**cheB Protein-glutamate methylesterase/protein-glutamine glutaminase in Escherichia coli**

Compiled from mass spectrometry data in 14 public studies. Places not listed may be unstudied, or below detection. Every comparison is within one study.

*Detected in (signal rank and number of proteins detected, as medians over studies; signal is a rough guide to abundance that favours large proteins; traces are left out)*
* cultured cells	rank 1100 of 1900 (11 studies, middle half 860 to 1100)

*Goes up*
* Escherichia coli K-12 MG1655 cells grown in Gutnick minimal medium and nitrogen-starved for 24 h; hfq deletion vs wild type: 3.9x (n=3)
* Escherichia coli ATCC 25922 grown to early stationary phase in Mueller-Hinton broth; nitroxoline-resistant mutant M7 vs wild type: 2.9x (n=4)
* Escherichia coli ATCC 25922 cultures in LB medium; recA deletion vs wild type, both treated with ciprofloxacin: 1.5x (n=6)

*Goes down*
* Escherichia coli K-12 cells growing in LB; 90 min outgrowth vs stationary phase (0 min): 2.5x (n=2)
* Escherichia coli ATCC 25922 grown to early stationary phase in Mueller-Hinton broth; nitroxoline-resistant mutant M1 vs wild type: quantified only in wild type (n=4)
* Escherichia coli BW25113 cells grown in Mueller Hinton broth, exponential phase; tolC ybjP double deletion vs wild type, exponential phase: quantified only in WT exponential (n=3)
* Escherichia coli BW25113 cells grown in Mueller Hinton broth, stationary phase; tolC ybjP double deletion vs wild type, stationary phase: quantified only in WT stationary (n=3)
* Escherichia coli K-12 MG1655 cells in late stationary phase LB culture; tsp deletion vs wild type: 6.4x (n=3)